# Tollo Toll-like receptor Tollo, Drosophila melanogaster [Q9V477]

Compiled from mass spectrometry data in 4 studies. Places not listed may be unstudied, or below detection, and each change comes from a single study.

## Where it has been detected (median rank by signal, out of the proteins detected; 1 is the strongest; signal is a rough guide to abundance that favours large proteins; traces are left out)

prepupa	rank 4600 of 6900 (1 study)

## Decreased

Drosophila S2R+ cells | Virilizer knockdown vs lacZ control knockdown | 1.9x (n=4)

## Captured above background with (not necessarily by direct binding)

anti-GFP pull-downs from Drosophila melanogaster embryos | Toll-8::sYFP2 GFP-Trap pull-down vs control GFP-Trap pull-down without GFP | 49000x (n=3)
anti-GFP pull-downs from Drosophila S2 cells vs anti-GFP pull-downs from Drosophila S2 cells expressing GFP | detour:GFP pull-down vs GFP alone | quantified only in detour:GFP (n=3)